B3KW93 Sodium/potassium-transporting ATPase subunit alpha in Homo sapiens

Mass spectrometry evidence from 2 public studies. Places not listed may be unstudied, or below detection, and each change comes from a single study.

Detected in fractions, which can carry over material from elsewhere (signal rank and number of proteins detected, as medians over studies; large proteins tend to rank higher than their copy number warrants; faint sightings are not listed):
- A549 cells, early endosomes (Homo sapiens with Influenza A virus) [rank 1800 of 7400 (1 study)]
- A549 cells, late endosomes (Homo sapiens with Influenza A virus) [rank 1900 of 7200 (1 study)]

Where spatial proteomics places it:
- plasma membrane [HEK293 cells]